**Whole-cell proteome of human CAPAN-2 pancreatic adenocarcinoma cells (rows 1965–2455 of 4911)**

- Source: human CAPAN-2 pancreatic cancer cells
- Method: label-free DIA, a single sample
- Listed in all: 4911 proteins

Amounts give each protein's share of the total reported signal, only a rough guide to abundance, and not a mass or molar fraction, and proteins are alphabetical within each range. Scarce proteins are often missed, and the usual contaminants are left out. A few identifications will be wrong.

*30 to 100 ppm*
- ABI1
- ACOT1
- ADAM9
- ADAP1
- AGFG1
- AKAP13
- AKAP8L
- ALDH1B1
- ANLN
- ANXA6
- AP1M2
- AP2S1
- AP3M1
- APP
- ARID1A
- ARRB1
- BCAS2
- BCKDHB
- BOP1
- BROX
- BST2
- CASP7
- CD55
- CDIPT
- CDK2
- CDK5RAP3
- CIB1
- CKS1B
- CLMN
- CLPB
- CMBL
- CNPY3
- COPS3
- COX17
- COX7C
- CPSF1
- CRK
- CSNK2A2
- CTR9
- DDX24
- DDX47
- DDX60
- DHRS4
- DPM3
- DTX3L
- DYNLL1
- EHBP1L1
- EIF2B4
- EIF4EBP1
- ELMO3
- EMC3
- EML3
- EPPK1
- EPS15
- ERGIC2
- ERGIC3
- EXOC5
- EXOSC2
- FABP5
- FAM136A
- FNDC3B
- FTSJ3
- GMPR2
- GNA11
- GOLPH3
- GPHN
- GRSF1
- GSDMD
- GTF2F2
- GUK1
- GYG1
- HAGH
- HDGFL3
- HECTD1
- HSPBP1
- IER3IP1
- IK
- IPO4
- ISOC1
- ISOC2
- ITPRID2
- KPNA2
- LRRC1
- LY75
- MAP1B
- MAP1S
- MMP7
- MPI
- MRPL12
- MRPL13
- MRPL37
- MRPS23
- MRPS28
- MRPS35
- MRPS5
- MSI2
- MSN
- MT-CYB
- MT2A
- MTCH1
- MYO1E
- NCBP2
- NDUFA10
- NDUFA5
- NDUFA9
- NDUFS3
- NEK7
- NELFA
- NELFB
- NIP7
- NLN
- NTPCR
- NUP188
- OAS3
- OGFR
- OGT
- PAIP1
- PAK1
- PARD6B
- PCNP
- PCYT2
- PDHX
- PDPR
- PELP1
- PEX11B
- PIP4K2C
- PLCB3
- POGLUT3
- POLDIP2
- POLR2E
- PON2
- PPP4C
- PRKCI
- PSPH
- PTP4A2
- PTPN12
- PYM1
- QNG1
- RAB3GAP1
- RAP1GDS1
- RFC2
- RFC3
- RHOG
- RIC8A
- RPL29
- RPL36AL
- RPS15
- RPS27L
- RPS6KA1
- RRAGC
- RRP9
- RRS1
- SCAMP1
- SCAMP2
- SDHD
- SEC23B
- SETD3
- SF3B6
- SH3GL1
- SHMT1
- SKIC8
- SLC25A12
- SLC30A1
- SLMAP
- SMARCA1
- SMCHD1
- SNW1
- STAMBP
- STK10
- STXBP2
- SUN2
- SUPV3L1
- SVIL
- SYAP1
- SYMPK
- TAP2
- TBCB
- TFG
- THOP1
- TIMM8A
- TIMM9
- TMBIM1
- TMED1
- TOR1AIP2
- TRAPPC3
- TRIM16
- TRIM47
- TRIP11
- TRMT112
- TTC1
- UBE4A
- UFSP2
- UHRF1
- USP10
- USP39
- VAC14
- VAMP3
- VPS45
- WDHD1
- WDR18
- WDR3
- WDR43
- WDR77
- YARS2
- ZFR
- ZW10

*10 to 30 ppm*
- AASDHPPT
- ABCC1
- ACSF3
- AGL
- AGPAT2
- AGTRAP
- ANKFY1
- ANO6
- ANP32E
- APOOL
- ARL3
- ATE1
- ATP2B1
- ATP6V0A1
- ATP6V1E1
- ATRX
- BCAP29
- BCKDHA
- BCL2L13
- BCS1L
- BLVRA
- BMS1
- C11orf68
- CASP3
- CASP4
- CASP6
- CBX1
- CCS
- CD46
- CDC42BPA
- CDCP1
- CDS2
- CEACAM5
- CEBPZ
- CERS2
- CHD1
- CHMP5
- CIAPIN1
- CIRBP
- CLPP
- CLPTM1
- CLPX
- CLUH
- COA3
- COG3
- COG7
- COQ5
- COQ9
- COX20
- CPSF2
- CRKL
- CSK
- CSTF2T
- CTSS
- CWF19L1
- DBT
- DCUN1D1
- DDX41
- DDX50
- DHRS7B
- DHTKD1
- DHX29
- DIMT1
- DNAAF5
- DNAJB12
- DNAJC2
- DPP9
- DPY30
- DSC2
- DUSP23
- DUSP3
- DYNLRB1
- EEA1
- EFL1
- EHD4
- EI24
- EIF2B2
- EMG1
- ENO2
- ERC1
- ERG28
- ERLEC1
- ETV6
- EXOC2
- EXOC8
- EXOSC4
- EXOSC7
- FAH
- FBXO22
- FERMT2
- FKBP9
- FN3KRP
- FOXK1
- FSCN1
- GATAD2A
- GBP1
- GEMIN4
- GET4
- GMPPB
- GNA13
- GNAI3
- GNL1
- GOLGA3
- GOLGA5
- GPAA1
- GPX8
- GRB7
- GRIPAP1
- HAT1
- HDGFL2
- HEXIM1
- HIKESHI
- HNMT
- HYPK
- ISYNA1
- KIAA1217
- KIF2C
- KRR1
- KYAT3
- LAMB3
- LANCL1
- LIG1
- LIMCH1
- LNPK
- LPCAT3
- LRATD2
- LSM3
- LSM7
- LSS
- MAD1L1
- MAOA
- MAPK14
- MARK2
- MBOAT2
- METAP2
- METTL3
- MFN2
- MGME1
- MIA3
- MOV10
- MRPL19
- MRPL3
- MRPL38
- MRPL45
- MRPL46
- MRPL47
- MRPL9
- MRPS25
- MRPS31
- MRPS34
- MRRF
- MTHFD2
- MTHFS
- MVD
- NAXD
- NCAPD2
- NCK1
- NCOA5
- NDUFS4
- NDUFS6
- NDUFS7
- NELFCD
- NEMF
- NENF
- NFS1
- NIFK
- NKRF
- NLE1
- NOC2L
- NOL11
- NOP14
- NT5C
- NUDCD2
- NUDT4
- NUP153
- NUP37
- NUP88
- ODR4
- OPLAH
- OPTN
- OSGEP
- PAK4
- PALM2AKAP2
- PBDC1
- PC
- PCID2
- PEF1
- PFDN4
- PGP
- PIGS
- PIP4K2A
- PLAA
- PLPBP
- POLD2
- POP1
- PPFIA1
- PPM1A
- PPP1R2
- PPP4R3A
- PREB
- PRKAR1A
- PROSER2
- PRPSAP2
- PRTFDC1
- PSMD9
- PTK2
- PTPRF
- PTRHD1
- PUS1
- PYCARD
- RAB18
- RAB21
- RAB35
- RABGAP1
- RAD23A
- RB1
- RBM22
- RBM27
- RBM28
- RBP1
- REEP3
- RFC5
- RNF20
- RNF40
- RRAGA
- RRP1
- RRP1B
- RTCA
- RTRAF
- SAP30BP
- SDAD1
- SDHC
- SEC16A
- SF3B4
- SGTA
- SIGIRR
- SLC16A7
- SLC20A2
- SLC4A2
- SLC67A1
- SLC7A1
- SMARCC1
- SMARCD2
- SRP19
- SRPK1
- ST14
- STAM
- STAT6
- STX4
- STX5
- STX7
- SYNGR2
- TAGLN
- THOC3
- TJP3
- TM9SF1
- TM9SF4
- TMED3
- TMEM106B
- TMEM126A
- TMEM245
- TMEM41B
- TMEM70
- TRIM56
- TRIP10
- TRIP13
- TRMT6
- TRNT1
- TSNAX
- UFC1
- UNC13D
- UTP15
- UTP20
- VAMP2
- VPS33B
- VTA1
- VWA8
- WASF2
- WASHC4
- WBP11
- WFS1
- XRCC1
- YIF1A
- ZC3H18
- ZFPL1